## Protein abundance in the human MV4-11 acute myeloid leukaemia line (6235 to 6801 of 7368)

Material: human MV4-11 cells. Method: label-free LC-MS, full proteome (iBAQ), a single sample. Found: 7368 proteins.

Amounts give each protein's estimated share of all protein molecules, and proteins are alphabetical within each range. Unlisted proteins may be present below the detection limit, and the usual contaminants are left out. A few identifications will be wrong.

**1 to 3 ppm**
gene	description
ABCB1	ATP-dependent translocase ABCB1
ACSL6	Long-chain-fatty-acid--CoA ligase 6
ADCK1	AarF domain-containing protein kinase 1
ADNP2	Activity-dependent neuroprotector homeobox protein 2
ADSS1	Adenylosuccinate synthetase isozyme 1
AGFG2	Arf-GAP domain and FG repeat-containing protein 2
AHR	Aryl hydrocarbon receptor
AKAP11	A-kinase anchor protein 11
AKAP13	A-kinase anchor protein 13
ALAS1	5-aminolevulinate synthase, non-specific, mitochondrial
ALKBH1	Nucleic acid dioxygenase ALKBH1
AMPD3	AMP deaminase 3
ANGEL2	Protein angel homolog 2
ANKRD11	Ankyrin repeat domain-containing protein 11
ANKRD13D	Ankyrin repeat domain-containing protein 13D
ANKRD39	Ankyrin repeat domain-containing protein 39
APLF	Aprataxin and PNK-like factor
ARHGAP10	Rho GTPase-activating protein 10
ARHGAP8	Rho GTPase-activating protein 8
ARL5B	ADP-ribosylation factor-like protein 5B
ARMCX5	Armadillo repeat-containing X-linked protein 5
ASTE1	Single-strand DNA endonuclease ASTE1
ATAD5	ATPase family AAA domain-containing protein 5
ATG14	Beclin 1-associated autophagy-related key regulator
ATG2B	Autophagy-related protein 2 homolog B
ATP13A2	Polyamine-transporting ATPase 13A2
ATR	Serine/threonine-protein kinase ATR
ATXN1	Ataxin-1
BBX	HMG box transcription factor BBX
BLZF1	Golgin-45
BTBD1	BTB/POZ domain-containing protein 1
C1orf159	Uncharacterized protein C1orf159
C1orf198	Uncharacterized protein C1orf198
CASP8AP2	CASP8-associated protein 2
CBX6	Chromobox protein homolog 6
CDK17	Cyclin-dependent kinase 17
CEP120	Centrosomal protein of 120 kDa
CEP76	Centrosomal protein of 76 kDa
CETN3	Centrin-3
CFAP97	Cilia- and flagella-associated protein 97
CHLSN	Protein cholesin
CHN1	N-chimaerin
CLIC3	Chloride intracellular channel protein 3
CMBL	Carboxymethylenebutenolidase homolog
CMTM4	CKLF-like MARVEL transmembrane domain-containing protein 4
CNNM4	Metal transporter CNNM4
CNPY4	Protein canopy homolog 4
CORO2A	Coronin-2A
CPEB3	Cytoplasmic polyadenylation element-binding protein 3
CPNE7	Copine-7
CRY1	Cryptochrome-1
CTC1	CST complex subunit CTC1
CUL7	Cullin-7
CYB561	Transmembrane ascorbate-dependent reductase CYB561
DAAM1	Disheveled-associated activator of morphogenesis 1
DCAF12	DDB1- and CUL4-associated factor 12
DCAF15	DDB1- and CUL4-associated factor 15
DDHD1	Phospholipase DDHD1
DEPDC5	GATOR1 complex protein DEPDC5
DGKQ	Diacylglycerol kinase theta
DHRS1	Dehydrogenase/reductase SDR family member 1
DIAPH3	Protein diaphanous homolog 3
DIP2A	Disco-interacting protein 2 homolog A
DNAJB2	DnaJ homolog subfamily B member 2
DNAJC15	DnaJ homolog subfamily C member 15
DNM1	Dynamin-1
DROSHA	Ribonuclease 3
DSC2	Desmocollin-2
DTNA	Dystrobrevin alpha
EFNB1	Ephrin-B1
EHBP1	EH domain-binding protein 1
ELK1	ETS domain-containing protein Elk-1
ELP5	Elongator complex protein 5
EPHB3	Ephrin type-B receptor 3
EPN2	Epsin-2
ERCC6L	DNA excision repair protein ERCC-6-like
EXT2	Exostosin-2
EXTL3	Exostosin-like 3
FAM117B	Protein FAM117B
FAM118A	Protein FAM118A
FAM118B	Protein FAM118B
FAM193A	Protein FAM193A
FAM53B	Protein FAM53B
FAM76A	Protein FAM76A
FANCE	Fanconi anemia group E protein
FANCG	Fanconi anemia group G protein
FBXL4	F-box/LRR-repeat protein 4
FBXO11	F-box only protein 11
FBXO46	F-box only protein 46
FLNC	Filamin-C
FZD7	Frizzled-7
FZR1	Fizzy-related protein homolog
GFOD1	Glucose-fructose oxidoreductase domain-containing protein 1
GGT7	Glutathione hydrolase 7
GIGYF1	GRB10-interacting GYF protein 1
GIMAP8	GTPase IMAP family member 8
GMPR	GMP reductase 1
GNPTAB	N-acetylglucosamine-1-phosphotransferase subunits alpha/beta
GOLM1	Golgi membrane protein 1
GPM6B	Neuronal membrane glycoprotein M6-b
GPR107	Protein GPR107
GPRIN1	G protein-regulated inducer of neurite outgrowth 1
HABP2	Factor VII-activating protease
HECA	Headcase protein homolog
HPGD	15-hydroxyprostaglandin dehydrogenase [NAD(+)]
HYCC1	Hyccin
IFT52	Intraflagellar transport protein 52 homolog
INVS	Inversin
ISL2	Insulin gene enhancer protein ISL-2
ITPKC	Inositol-trisphosphate 3-kinase C
JARID2	Protein Jumonji
JMJD1C	Probable JmjC domain-containing histone demethylation protein 2C
KANK2	KN motif and ankyrin repeat domain-containing protein 2
KAT14	Cysteine-rich protein 2-binding protein
KAT5	Histone acetyltransferase KAT5
KBTBD7	Kelch repeat and BTB domain-containing protein 7
KHDRBS3	KH domain-containing, RNA-binding, signal transduction-associated protein 3
KIF1C	Kinesin-like protein KIF1C
KIF20B	Kinesin-like protein KIF20B
KIFBP	KIF-binding protein
KLHL26	Kelch-like protein 26
KMT2E	Inactive histone-lysine N-methyltransferase 2E
LIX1L	LIX1-like protein
LPCAT4	Lysophospholipid acyltransferase LPCAT4
LZTR1	Leucine-zipper-like transcriptional regulator 1
LZTS1	Leucine zipper putative tumor suppressor 1
MBD4	Methyl-CpG-binding domain protein 4
MBD6	Methyl-CpG-binding domain protein 6
METTL9	Protein-L-histidine N-pros-methyltransferase
MEX3D	RNA-binding protein MEX3D
MGAT4A	Alpha-1,3-mannosyl-glycoprotein 4-beta-N-acetylglucosaminyltransferase A
MICAL3	[F-actin]-monooxygenase MICAL3
MICALL2	MICAL-like protein 2
MICB	MHC class I polypeptide-related sequence B
MINK1	Misshapen-like kinase 1
MLXIP	MLX-interacting protein
MOCS1	Molybdenum cofactor biosynthesis protein 1
MPND	MPN domain-containing protein
MTA3	Metastasis-associated protein MTA3
MTX3	Metaxin-3
MUC1	Mucin-1
MYEF2	Myelin expression factor 2
MYOF	Myoferlin
NBR1	Next to BRCA1 gene 1 protein
NDN	Necdin
NEIL2	Endonuclease 8-like 2
NEK3	Serine/threonine-protein kinase Nek3
NES	Nestin
NFIB	Nuclear factor 1 B-type
NTAN1	Protein N-terminal asparagine amidohydrolase
NUDT12	NAD-capped RNA hydrolase NUDT12
NUMBL	Numb-like protein
OPTN	Optineurin
OTUD7B	OTU domain-containing protein 7B
PAAT	ATPase PAAT
PALD1	Paladin
PAPSS2	Bifunctional 3'-phosphoadenosine 5'-phosphosulfate synthase 2
PARP12	Protein mono-ADP-ribosyltransferase PARP12
PARP8	Protein mono-ADP-ribosyltransferase PARP8
PARP9	Protein mono-ADP-ribosyltransferase PARP9
PARVB	Beta-parvin
PCBP3	Poly(rC)-binding protein 3
PCBP4	Poly(rC)-binding protein 4
PCYT1B	Choline-phosphate cytidylyltransferase B
PDP2	[Pyruvate dehydrogenase [acetyl-transferring]]-phosphatase 2, mitochondrial
PFKFB4	6-phosphofructo-2-kinase/fructose-2,6-bisphosphatase 4
PGAP1	GPI inositol-deacylase
PGAP6	Post-GPI attachment to proteins factor 6
PHF12	PHD finger protein 12
PHF20L1	PHD finger protein 20-like protein 1
PHIP	PH-interacting protein
PHYKPL	5-phosphohydroxy-L-lysine phospho-lyase
PIGQ	Phosphatidylinositol N-acetylglucosaminyltransferase subunit Q
PIK3CG	Phosphatidylinositol 4,5-bisphosphate 3-kinase catalytic subunit gamma isoform
PIK3R5	Phosphoinositide 3-kinase regulatory subunit 5
PKN3	Serine/threonine-protein kinase N3
PLCL2	Inactive phospholipase C-like protein 2
PLEKHA2	Pleckstrin homology domain-containing family A member 2
PLS1	Plastin-1
PLS3	Plastin-3
POLK	DNA polymerase kappa
PPFIA3	Liprin-alpha-3
PRKAR2B	cAMP-dependent protein kinase type II-beta regulatory subunit
PRR14	Proline-rich protein 14
RAD51D	DNA repair protein RAD51 homolog 4
RAD54L	DNA repair and recombination protein RAD54-like
RAI14	Ankycorbin
RANBP17	Ran-binding protein 17
RAP1GAP	Rap1 GTPase-activating protein 1
RASA4/RASA4B	Ras GTPase-activating protein 4
RBM48	RNA-binding protein 48
RC3H1	Roquin-1
RCN2	Reticulocalbin-2
RELB	Transcription factor RelB
RGPD3	RanBP2-like and GRIP domain-containing protein 3
RGS12	Regulator of G-protein signaling 12
RHBDD2	Rhomboid domain-containing protein 2
RHOB	Rho-related GTP-binding protein RhoB
RIC1	Guanine nucleotide exchange factor subunit RIC1
RIC8B	Chaperone Ric-8B
RPGR	X-linked retinitis pigmentosa GTPase regulator
RTN3	Reticulon-3
RUBCN	Run domain Beclin-1-interacting and cysteine-rich domain-containing protein
SAV1	Protein salvador homolog 1
SCLT1	Sodium channel and clathrin linker 1
SDCCAG8	Serologically defined colon cancer antigen 8
SEMA4C	Semaphorin-4C
SESTD1	SEC14 domain and spectrin repeat-containing protein 1
SEZ6L	Seizure 6-like protein
SFMBT2	Scm-like with four MBT domains protein 2
SFR1	Swi5-dependent recombination DNA repair protein 1 homolog
SGSM2	Small G protein signaling modulator 2
SHPRH	E3 ubiquitin-protein ligase SHPRH
SIN3B	Paired amphipathic helix protein Sin3b
SIPA1L3	Signal-induced proliferation-associated 1-like protein 3
SLC19A2	Thiamine transporter 1
SLC22A23	Solute carrier family 22 member 23
SLC25A42	Mitochondrial coenzyme A transporter SLC25A42
SLC39A6	Zinc transporter ZIP6
SLC44A2	Choline transporter-like protein 2
SLC7A14	Solute carrier family 7 member 14
SLCO4A1	Solute carrier organic anion transporter family member 4A1
SLX4	Structure-specific endonuclease subunit SLX4
SLX4IP	Protein SLX4IP
SMAD1	Mothers against decapentaplegic homolog 1
SNX10	Sorting nexin-10
SPATA20	Spermatogenesis-associated protein 20
SPINDOC	Spindlin interactor and repressor of chromatin-binding protein
STK39	STE20/SPS1-related proline-alanine-rich protein kinase
STN1	CST complex subunit STN1
SYNPO2	Synaptopodin-2
SYT1	Synaptotagmin-1
TACC2	Transforming acidic coiled-coil-containing protein 2
TASP1	Threonine aspartase 1
TBC1D1	TBC1 domain family member 1
TBC1D20	TBC1 domain family member 20
TBC1D22B	TBC1 domain family member 22B
TBC1D31	TBC1 domain family member 31
TBXAS1	Thromboxane-A synthase
TCF20	Transcription factor 20
TCTN3	Tectonic-3
TEAD1/TEAD4	Transcriptional enhancer factor TEF-1
TEP1	Telomerase protein component 1
TFDP1	Transcription factor Dp-1
TFPT	TCF3 fusion partner
TGIF1	Homeobox protein TGIF1
THEMIS2	Protein THEMIS2
TMEM102	Transmembrane protein 102
TMEM131L	Transmembrane protein 131-like
TMEM41A	Transmembrane protein 41A
TMUB2	Transmembrane and ubiquitin-like domain-containing protein 2
TNRC18	Trinucleotide repeat-containing gene 18 protein
TP53	Cellular tumor antigen p53
TRAF3	TNF receptor-associated factor 3
TRERF1	Transcriptional-regulating factor 1
TRIO	Triple functional domain protein
TRIOBP	TRIO and F-actin-binding protein
TRMT2B	tRNA (uracil-5-)-methyltransferase homolog B
TRPM7	Transient receptor potential cation channel subfamily M member 7
TSPYL5	Testis-specific Y-encoded-like protein 5
TTC13	Tetratricopeptide repeat protein 13
TTC21B	Tetratricopeptide repeat protein 21B
TTL	Tubulin--tyrosine ligase
TUBGCP6	Gamma-tubulin complex component 6
TULP3	Tubby-related protein 3
UBIAD1	UbiA prenyltransferase domain-containing protein 1
USP28	Ubiquitin carboxyl-terminal hydrolase 28
USP32	Ubiquitin carboxyl-terminal hydrolase 32
USP34	Ubiquitin carboxyl-terminal hydrolase 34
UVSSA	UV-stimulated scaffold protein A
VPS13A	Intermembrane lipid transfer protein VPS13A
VPS54	Vacuolar protein sorting-associated protein 54
WASF1	Actin-binding protein WASF1
WDR54	WD repeat-containing protein 54
WDSUB1	WD repeat, SAM and U-box domain-containing protein 1
WIPF2	WAS/WASL-interacting protein family member 2
WRAP53	Telomerase Cajal body protein 1
WRAP73	WD repeat-containing protein WRAP73
XPA	DNA repair protein complementing XP-A cells
YY1AP1	YY1-associated protein 1
ZBTB14	Zinc finger and BTB domain-containing protein 14
ZBTB17	Zinc finger and BTB domain-containing protein 17
ZBTB40	Zinc finger and BTB domain-containing protein 40
ZC3H12A	Endoribonuclease ZC3H12A
ZC3H12D	Probable ribonuclease ZC3H12D
ZCCHC17	Zinc finger CCHC domain-containing protein 17
ZFP90	Zinc finger protein 90 homolog
ZFP92	Zinc finger protein 92 homolog
ZFPM1	Zinc finger protein ZFPM1
ZFYVE16	Zinc finger FYVE domain-containing protein 16
ZGRF1	5'-3' DNA helicase ZGRF1
ZNF184	Zinc finger protein 184
ZNF276	Zinc finger protein 276
ZNF28	Zinc finger protein 28
ZNF362	Zinc finger protein 362
ZNF581	Zinc finger protein 581
ZNF623	Zinc finger protein 623
ZNF646	Zinc finger protein 646
ZNF672	Zinc finger protein 672
ZNF724	Zinc finger protein 724
ZNF740	Zinc finger protein 740
ZNRF1	E3 ubiquitin-protein ligase ZNRF1
ZRANB3	DNA annealing helicase and endonuclease ZRANB3
ZXDC	Zinc finger protein ZXDC

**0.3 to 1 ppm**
gene	description
ABCB6	ATP-binding cassette sub-family B member 6
AGAP1	Arf-GAP with GTPase, ANK repeat and PH domain-containing protein 1
AGGF1	Angiogenic factor with G patch and FHA domains 1
AGTPBP1	Cytosolic carboxypeptidase 1
AIFM2	Ferroptosis suppressor protein 1
AKNA	Microtubule organization protein AKNA
AMOT	Angiomotin
AMOTL1	Angiomotin-like protein 1
ANKRD50	Ankyrin repeat domain-containing protein 50
ANPEP	Aminopeptidase N
ANXA9	Annexin A9
AP5B1	AP-5 complex subunit beta-1
APC	Adenomatous polyposis coli protein
APPBP2	Amyloid protein-binding protein 2
AREL1	Apoptosis-resistant E3 ubiquitin protein ligase 1
ARHGEF11	Rho guanine nucleotide exchange factor 11
ARMC9	LisH domain-containing protein ARMC9
ASB3	Ankyrin repeat and SOCS box protein 3
ATF6	Cyclic AMP-dependent transcription factor ATF-6 alpha
ATF6B	Cyclic AMP-dependent transcription factor ATF-6 beta
ATP6V0D2	V-type proton ATPase subunit d 2
ATXN7	Ataxin-7
BAHD1	Bromo adjacent homology domain-containing 1 protein
BCL11A	BCL11 transcription factor A
BLTP1	Bridge-like lipid transfer protein family member 1
BTBD9	BTB/POZ domain-containing protein 9
CABLES2	CDK5 and ABL1 enzyme substrate 2
CACNA1B	Voltage-dependent N-type calcium channel subunit alpha-1B
CADM4	Cell adhesion molecule 4
CBX2	Chromobox protein homolog 2
CCDC127	Coiled-coil domain-containing protein 127
CCDC138	Coiled-coil domain-containing protein 138
CCNQ	Cyclin-Q
CD226	CD226 antigen
CDC7	Cell division cycle 7-related protein kinase
CDK5RAP2	CDK5 regulatory subunit-associated protein 2
CEP350	Centrosome-associated protein 350
CES3	Carboxylesterase 3
CGN	Cingulin
CHD6	Chromodomain-helicase-DNA-binding protein 6
CHD9	Chromodomain-helicase-DNA-binding protein 9
CHN2	Beta-chimaerin
CLCN6	H(+)/Cl(-) exchange transporter 6
CLDND1	Claudin domain-containing protein 1
CLIP4	CAP-Gly domain-containing linker protein 4
CLSPN	Claspin
CMIP	C-Maf-inducing protein
CNNM2	Metal transporter CNNM2
CRYL1	Lambda-crystallin homolog
CSPP1	Centrosome and spindle pole-associated protein 1
CTNNA2	Catenin alpha-2
CYB5A	Cytochrome b5
DACH1	Dachshund homolog 1
DALRD3	DALR anticodon-binding domain-containing protein 3
DCLRE1C	Protein artemis
DENND1B	DENN domain-containing protein 1B
DNAJC6	Auxilin
DNMBP	Dynamin-binding protein
DOT1L	Histone-lysine N-methyltransferase, H3 lysine-79 specific
DVL1/DVL1P1	Segment polarity protein dishevelled homolog DVL-1
DVL3	Segment polarity protein dishevelled homolog DVL-3
E2F8	Transcription factor E2F8
EAPP	E2F-associated phosphoprotein
ECT2	Protein ECT2
EEPD1	Endonuclease/exonuclease/phosphatase family domain-containing protein 1
ENO3	Beta-enolase
EPG5	Ectopic P granules protein 5 homolog
EPHA1	Ephrin type-A receptor 1
EPHB4	Ephrin type-B receptor 4
ETS1	Protein C-ets-1
EVI5	Ecotropic viral integration site 5 protein homolog
EXOC6B	Exocyst complex component 6B
FAAP100	Fanconi anemia core complex-associated protein 100
FAM111B	Serine protease FAM111B
FAM117A	Protein FAM117A
FAM234B	Protein FAM234B
FARP2	FERM, ARHGEF and pleckstrin domain-containing protein 2
FBRSL1	Fibrosin-1-like protein
FBXO28	F-box only protein 28
FBXO42	F-box only protein 42
FCHO2	F-BAR domain only protein 2
FIG4	Polyphosphoinositide phosphatase
FN3K	Fructosamine-3-kinase
FNBP1L	Formin-binding protein 1-like
FOXN3	Forkhead box protein N3
FRMD3	FERM domain-containing protein 3
FZD6	Frizzled-6
GANC	Neutral alpha-glucosidase C
GAS2L1	GAS2-like protein 1
GAS6	Growth arrest-specific protein 6
GCFC2	Intron Large complex component GCFC2
GCH1	GTP cyclohydrolase 1
GLI2	Zinc finger protein GLI2
GOLGA1	Golgin subfamily A member 1
GPA33	Cell surface A33 antigen
GSPT2	Eukaryotic peptide chain release factor GTP-binding subunit ERF3B
GUCY1A1	Guanylate cyclase soluble subunit alpha-1
GXYLT1	Glucoside xylosyltransferase 1
GZF1	GDNF-inducible zinc finger protein 1
HDAC7	Histone deacetylase 7
HEXD	Hexosaminidase D
HIC1	Hypermethylated in cancer 1 protein
HIC2	Hypermethylated in cancer 2 protein
HID1	Protein HID1
HJURP	Holliday junction recognition protein
HPSE	Heparanase
ICE2	Little elongation complex subunit 2
IFT140	Intraflagellar transport protein 140 homolog
ISCA1	Iron-sulfur cluster assembly 1 homolog, mitochondrial
ITGB3	Integrin beta-3
ITPKB	Inositol-trisphosphate 3-kinase B
JAM3	Junctional adhesion molecule C
JRKL	Jerky protein homolog-like
KCNA3/KCNA1/KCNA2	Potassium voltage-gated channel subfamily A member 3
KDM5C	Lysine-specific demethylase 5C
KIDINS220	Kinase D-interacting substrate of 220 kDa
KIF21B	Kinesin-like protein KIF21B
KLHL13	Kelch-like protein 13
KLHL7	Kelch-like protein 7
L3MBTL3	Lethal(3)malignant brain tumor-like protein 3
LATS1	Serine/threonine-protein kinase LATS1
LIMA1	LIM domain and actin-binding protein 1
LIPT1	Lipoyl amidotransferase LIPT1, mitochondrial
LMCD1	LIM and cysteine-rich domains protein 1
LRRC45	Leucine-rich repeat-containing protein 45
LYSMD1	LysM and putative peptidoglycan-binding domain-containing protein 1
LZTS2	Leucine zipper putative tumor suppressor 2
MAP3K11	Mitogen-activated protein kinase kinase kinase 11
MAP3K3	Mitogen-activated protein kinase kinase kinase 3
MARCHF6	E3 ubiquitin-protein ligase MARCHF6
MARCHF7	E3 ubiquitin-protein ligase MARCHF7
MARVELD2	MARVEL domain-containing protein 2
MASTL	Serine/threonine-protein kinase greatwall
MB	Myoglobin
MGAT5	Alpha-1,6-mannosylglycoprotein 6-beta-N-acetylglucosaminyltransferase A
MLH3	DNA mismatch repair protein Mlh3
MPHOSPH9	M-phase phosphoprotein 9
MRNIP	MRN complex-interacting protein
MRTFB	Myocardin-related transcription factor B
MTFMT	Methionyl-tRNA formyltransferase, mitochondrial
MUTYH	Adenine DNA glycosylase
NAB2	NGFI-A-binding protein 2
NEU3	Sialidase-3
NFIX	Nuclear factor 1 X-type
NFKBIL1	NF-kappa-B inhibitor-like protein 1
NIN	Ninein
NISCH	Nischarin
NOL4	Nucleolar protein 4
NTAQ1	Protein N-terminal glutamine amidohydrolase
OASL	2'-5'-oligoadenylate synthase-like protein
OBSL1	Obscurin-like protein 1
ODR4	Protein odr-4 homolog
OSBPL7	Oxysterol-binding protein-related protein 7
PACS2	Phosphofurin acidic cluster sorting protein 2
PAM	Peptidyl-glycine alpha-amidating monooxygenase
PANK1	Pantothenate kinase 1
PANX1	Pannexin-1
PCOLCE	Procollagen C-endopeptidase enhancer 1
PHAF1	Phagosome assembly factor 1
PHF2	Lysine-specific demethylase PHF2
PIPOX	Peroxisomal sarcosine oxidase
PKD2	Polycystin-2
PKN2	Serine/threonine-protein kinase N2
PKP3	Plakophilin-3
PLA2G6	85/88 kDa calcium-independent phospholipase A2
PLEKHA5	Pleckstrin homology domain-containing family A member 5
PLEKHO1	Pleckstrin homology domain-containing family O member 1
POLM	DNA-directed DNA/RNA polymerase mu
PPL	Periplakin
PPM1N	Probable protein phosphatase 1N
PPP1R37	Protein phosphatase 1 regulatory subunit 37
PPT2	Lysosomal thioesterase PPT2
PRDM15	PR domain zinc finger protein 15
PRR11	Proline-rich protein 11
PRR14L	Protein PRR14L
PTBP2	Polypyrimidine tract-binding protein 2
PUS3	tRNA pseudouridine(38/39) synthase
QSER1	Glutamine and serine-rich protein 1
RALGPS2	Ras-specific guanine nucleotide-releasing factor RalGPS2
RAPGEF2	Rap guanine nucleotide exchange factor 2
RBFOX2	RNA binding protein fox-1 homolog 2
RCE1	CAAX prenyl protease 2
REXO1	RNA exonuclease 1 homolog
RFWD3	E3 ubiquitin-protein ligase RFWD3
RGL2	Ral guanine nucleotide dissociation stimulator-like 2
RINL	Ras and Rab interactor-like protein
RIPOR1	Rho family-interacting cell polarization regulator 1
RNF10	E3 ubiquitin-protein ligase RNF10
RNF149	E3 ubiquitin-protein ligase RNF149
RPF1	Ribosome production factor 1
S100A14	Protein S100-A14
S100A8	Protein S100-A8
S100PBP	S100P-binding protein
SDC4	Syndecan-4
SECISBP2	Selenocysteine insertion sequence-binding protein 2
SECISBP2L	Selenocysteine insertion sequence-binding protein 2-like
SEMA4B	Semaphorin-4B
SENP2	Sentrin-specific protease 2
SENP5	Sentrin-specific protease 5
SENP6	Sentrin-specific protease 6
SGPP1	Sphingosine-1-phosphate phosphatase 1
SH2D3A	SH2 domain-containing protein 3A
SIK3	Serine/threonine-protein kinase SIK3
SLC35F2	Solute carrier family 35 member F2
SLC4A4	Electrogenic sodium bicarbonate cotransporter 1
SLC5A3	Sodium/myo-inositol cotransporter
SLFN11	Schlafen family member 11
SNRNP35	U11/U12 small nuclear ribonucleoprotein 35 kDa protein
SNX29	Sorting nexin-29
SP110	Sp110 nuclear body protein
SPAG1	Sperm-associated antigen 1
SPATS2	Spermatogenesis-associated serine-rich protein 2
SPDL1	Protein Spindly
SPICE1	Spindle and centriole-associated protein 1
SPRY2	Protein sprouty homolog 2
SREBF1	Sterol regulatory element-binding protein 1
SRGAP3	SLIT-ROBO Rho GTPase-activating protein 3
SRR	Serine racemase
SSBP3	Single-stranded DNA-binding protein 3
STIL	SCL-interrupting locus protein
STIM2	Stromal interaction molecule 2
STK35	Serine/threonine-protein kinase 35
STXBP4	Syntaxin-binding protein 4
STXBP5	Syntaxin-binding protein 5
SULT1B1	Sulfotransferase 1B1
SYCP1	Synaptonemal complex protein 1
SYNM	Synemin
TADA2A	Transcriptional adapter 2-alpha
TAF1C	TATA box-binding protein-associated factor RNA polymerase I subunit C
TASOR2	Protein TASOR 2
TCAF1	TRPM8 channel-associated factor 1
TCP11L1	T-complex protein 11-like protein 1
TEDC2	Tubulin epsilon and delta complex protein 2
THAP1	THAP domain-containing protein 1
TMEM168	Transmembrane protein 168
TNRC6A	Trinucleotide repeat-containing gene 6A protein
TNRC6C	Trinucleotide repeat-containing gene 6C protein
TRIM13	E3 ubiquitin-protein ligase TRIM13
TRIM29	Tripartite motif-containing protein 29
TRIM8	E3 ubiquitin-protein ligase TRIM8
TRPC4AP	Short transient receptor potential channel 4-associated protein
TSC22D3	TSC22 domain family protein 3
TSPYL1	Testis-specific Y-encoded-like protein 1
TUBGCP5	Gamma-tubulin complex component 5
USP31	Ubiquitin carboxyl-terminal hydrolase 31
UTP20	Small subunit processome component 20 homolog
VASH1	Tubulinyl-Tyr carboxypeptidase 1
WDR20	WD repeat-containing protein 20
WDR47	WD repeat-containing protein 47
XPR1	Solute carrier family 53 member 1
XRCC3	DNA repair protein XRCC3
YAE1	Protein YAE1 homolog
ZBED4	Zinc finger BED domain-containing protein 4
ZBTB5	Zinc finger and BTB domain-containing protein 5
ZC3H3	Zinc finger CCCH domain-containing protein 3
ZER1	Protein zer-1 homolog
ZFAND5	AN1-type zinc finger protein 5
ZFYVE26	Zinc finger FYVE domain-containing protein 26
ZHX3	Zinc fingers and homeoboxes protein 3
ZNF106	Zinc finger protein 106
ZNF292	Zinc finger protein 292
ZNF616	Zinc finger protein 616
ZNF652	Zinc finger protein 652